Title: Protein levels in human platelets after brief GPVI activation with CRP-XL under integrin blockade

Washed platelets from healthy adult donors were left resting or stimulated for five minutes with cross-linked collagen-related peptide (CRP-XL), an agonist of the collagen receptor GPVI. Both states contained eptifibatide to block αIIbβ3-mediated aggregation. The whole platelet lysate was digested and measured with isobaric tags, giving a protein-level reference for the accompanying phosphorylation data.

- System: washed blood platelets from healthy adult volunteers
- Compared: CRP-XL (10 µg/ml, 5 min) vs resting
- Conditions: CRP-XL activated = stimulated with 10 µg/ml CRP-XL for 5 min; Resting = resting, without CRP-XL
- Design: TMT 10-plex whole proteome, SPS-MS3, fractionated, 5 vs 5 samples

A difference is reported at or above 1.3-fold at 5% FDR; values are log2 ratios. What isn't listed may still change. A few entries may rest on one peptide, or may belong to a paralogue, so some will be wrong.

Of 3228 proteins tested, 1 was higher and 2 lower in “CRP-XL activated” than in “Resting”.

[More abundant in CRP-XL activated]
gene	name	log2 ratio	replicates agreeing	q
PRDX5	Peroxiredoxin-5, mitochondrial	+0.8	5/5	0.02

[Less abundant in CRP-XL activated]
gene name	protein	log2 ratio	replicates agreeing	q
PAK4	Serine/threonine-protein kinase PAK 4	-0.6	5/5	0.02
ARPP19	cAMP-regulated phosphoprotein 19	-0.5	5/5	0.03

Protein amounts are essentially unchanged after five minutes of activation, as expected because platelets lack a nucleus and make little new protein on this timescale. The few proteins that differ, such as PRDX5, PAK4 and ARPP19, do so only modestly. Phosphorylation changes seen after the same stimulation therefore largely reflect changes in site occupancy rather than in protein amount.